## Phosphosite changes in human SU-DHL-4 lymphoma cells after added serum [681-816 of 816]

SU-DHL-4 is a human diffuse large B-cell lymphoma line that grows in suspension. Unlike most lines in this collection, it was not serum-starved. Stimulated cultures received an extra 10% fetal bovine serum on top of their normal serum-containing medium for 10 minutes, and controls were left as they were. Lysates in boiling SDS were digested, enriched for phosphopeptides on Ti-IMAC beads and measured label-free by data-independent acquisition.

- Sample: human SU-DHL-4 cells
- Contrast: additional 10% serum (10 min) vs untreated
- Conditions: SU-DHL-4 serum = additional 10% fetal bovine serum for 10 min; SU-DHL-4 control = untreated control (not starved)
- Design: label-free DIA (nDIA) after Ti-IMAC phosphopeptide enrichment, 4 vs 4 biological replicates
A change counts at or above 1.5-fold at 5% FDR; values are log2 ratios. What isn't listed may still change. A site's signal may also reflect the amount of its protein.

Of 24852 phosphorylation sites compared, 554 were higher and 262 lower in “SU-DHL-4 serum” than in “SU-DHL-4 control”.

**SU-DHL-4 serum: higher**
- ARID1A S730 [O14497] [+1.1]
- SMARCA4 S1421 [P51532] [+1.1]
- MED24 S862 [O75448] [+1.1]
- PHIP S674 [Q8WWQ0] [+1.1]
- MAP1A S1797 [P78559] [+1.1]
- KDM2A T720 [Q9Y2K7] [+1.1]
- TAF15 S375 [Q92804] [+1.1]
- EIF4EBP2 Y34 [Q13542] [+1.1]
- ERCC6 S1142 [Q03468] [+1.1]
- PHF3 S1925 [Q92576] [+1.1]
- EIF4EBP2 T70 [Q13542] [+1.1]
- EIF4B S442 [P23588] [+1.1]
- CTDSPL2 S9 [Q05D32] [+1.0]
- HARS1 S27 [P12081] [+1.0]
- ARHGEF7 S176 [Q14155] [+1.0]
- GORASP2 S214 [Q9H8Y8] [+1.0]
- RBM34 S14 [P42696] [+1.0]
- TCF12 S559 [Q99081] [+1.0]
- MAP4 S636 [P27816] [+1.0]
- ATF1 S72 [P18846] [+1.0]
- CBLB S886 [Q13191] [+1.0]
- AFF4 S836 [Q9UHB7] [+1.0]
- PDCD4 S76 [Q53EL6] [+1.0]
- RPRD2 S1099 [Q5VT52] [+1.0]
- RBBP7 S99 [Q16576] [+1.0]
- AKAP9 S1642 [Q99996] [+1.0]
- MAP1A S1801 [P78559] [+1.0]
- ARAP1 S1324 [Q96P48] [+1.0]
- RBM14 S618 [Q96PK6] [+1.0]
- ZC3H11A S290 [O75152] [+1.0]
- RBL2 S962 [Q08999] [+1.0]
- ACTB S233 [P60709] [+1.0]
- FAM53B Y241 [Q14153] [+1.0]
- PATL1 S179 [Q86TB9] [+1.0]
- SWAP70 S388 [Q9UH65] [+1.0]
- BCL9L S118 [Q86UU0] [+1.0]
- AKNA S935 [Q7Z591] [+1.0]
- SKA3 S110 [Q8IX90] [+1.0]
- KAT6A S941 [Q92794] [+1.0]
- ATRIP S518 [Q8WXE1] [+0.9]
- TRRAP S2051 [Q9Y4A5] [+0.9]
- SMARCA4 S1417 [P51532] [+0.9]
- IVNS1ABP S338 [Q9Y6Y0] [+0.9]
- PCNT S1653 [O95613] [+0.9]
- SPEN S623 [Q96T58] [+0.9]
- GTF2IRD1 S448 [Q9UHL9] [+0.9]
- ATR S435 [Q13535] [+0.9]
- DLG1 Y447 [Q12959] [+0.9]
- TRERF1 T746 [Q96PN7] [+0.9]
- MATR3 S188 [P43243] [+0.9]
- DGCR8 S373 [Q8WYQ5] [+0.9]
- TOP2A S1469 [P11388] [+0.9]
- NFATC2IP S338 [Q8NCF5] [+0.9]
- NELFE S115 [P18615] [+0.9]
- EPS15L1 S593 [Q9UBC2] [+0.9]
- BAZ1B S189 [Q9UIG0] [+0.9]
- RAPGEF1 S253 [Q13905] [+0.9]
- ATP11B S1154 [Q9Y2G3] [+0.9]
- ACIN1 S400 [Q9UKV3] [+0.9]
- TRERF1 T743 [Q96PN7] [+0.9]
- ACIN1 S710 [Q9UKV3] [+0.9]
- PANK4 S404 [Q9NVE7] [+0.9]
- RASGRP3 T632 [Q8IV61] [+0.9]
- STK11IP S404 [Q8N1F8] [+0.9]
- ARHGAP5 S1195 [Q13017] [+0.9]
- MEN1 S487 [O00255] [+0.9]
- AASDH S649 [Q4L235] [+0.9]
- RIF1 S1688 [Q5UIP0] [+0.8]
- TRIP10 S299 [Q15642] [+0.8]
- DNMT1 S143 [P26358] [+0.8]
- SIK2 S343 [Q9H0K1] [+0.8]
- KDM3B S798 [Q7LBC6] [+0.8]
- RACGAP1 S203 [Q9H0H5] [+0.8]
- NOP2 S58 [P46087] [+0.8]
- MYO9B T1271 [Q13459] [+0.8]
- GTF2I S103 [P78347] [+0.8]
- CHAF1A S873 [Q13111] [+0.8]
- OGFR S557 [Q9NZT2] [+0.8]
- OGFR S537 [Q9NZT2] [+0.8]
- OGFR S617 [Q9NZT2] [+0.8]
- LRCH1 S532 [Q9Y2L9] [+0.7]
- LRCH1 S536 [Q9Y2L9] [+0.7]
- NCOA7 S208 [Q8NI08] [+0.7]
- PLEKHG1 S1061 [Q9ULL1] [+0.7]
- LRRC8B S184 [Q6P9F7] [+0.7]
- ZBTB21 S411 [Q9ULJ3] [+0.7]
- HPS4 S355 [Q9NQG7] [+0.7]
- TFEB S61 [P19484] [+0.7]
- PLEKHO2 T224 [Q8TD55] [+0.7]
- USP34 S3358 [Q70CQ2] [+0.7]
- OGFR S597 [Q9NZT2] [+0.7]
- POM121 S396 [Q96HA1] [+0.7]
- RANBP2 S1509 [P49792] [+0.7]
- POLA1 S186 [P09884] [+0.7]
- ZNF768 S125 [Q9H5H4] [+0.7]
- ZFR S1054 [Q96KR1] [+0.7]
- JMJD1C S317 [Q15652] [+0.7]
- BCLAF3 S192 [A2AJT9] [+0.7]
- GARS1 S54 [P41250] [+0.7]
- RIF1 S1554 [Q5UIP0] [+0.7]
- TOP2A S1377 [P11388] [+0.7]
- ZC3HC1 S354 [Q86WB0] [+0.7]
- RPS6KA3 S415 [P51812] [+0.7]
- FAM91A1 S355 [Q658Y4] [+0.7]
- EVL S259 [Q9UI08] [+0.7]
- NFATC2 S225 [Q13469] [+0.7]
- ZC3H18 S118 [Q86VM9] [+0.7]
- CLASP2 S596 [O75122] [+0.7]
- MIDEAS S661 [Q6PJG2] [+0.7]
- MIDEAS T655 [Q6PJG2] [+0.7]
- KIF4A S801 [O95239] [+0.7]
- DIDO1 S1456 [Q9BTC0] [+0.7]
- ATF7IP S559 [Q6VMQ6] [+0.6]
- ZNF768 S83 [Q9H5H4] [+0.6]
- TRAPPC8 S237 [Q9Y2L5] [+0.6]
- ESPL1 S1649 [Q14674] [+0.6]
- TRMT1L S612 [Q7Z2T5] [+0.6]
- RREB1 S1167 [Q92766] [+0.6]
- IKZF2 S40 [Q9UKS7] [+0.6]
- SMC5 S35 [Q8IY18] [+0.6]
- CUL4A S10 [Q13619] [+0.6]
- GTF2B S76 [Q00403] [+0.6]
- ACIN1 S561 [Q9UKV3] [+0.6]
- ZCCHC17 S114 [Q9NP64] [+0.6]
- ZNF609 S467 [O15014] [+0.6]
- MYCBP2 S2319 [O75592] [+0.6]
- GTF2I S412 [P78347] [+0.6]
- ARHGAP27 S239 [Q6ZUM4] [+0.6]
- USP24 S2561 [Q9UPU5] [+0.6]
- KHDRBS1 S20 [Q07666] [+0.6]
- NFATC1 S282 [O95644] [+0.6]
- ASF1A S166 [Q9Y294] [+0.6]
- LAT2 S86 [Q9GZY6] [+0.6]
- CHEK1 S280 [O14757] [+0.6]
- MTFR1L S41 [Q9H019] [+0.6]
- SUSD3 S143 [Q96L08] [+0.6]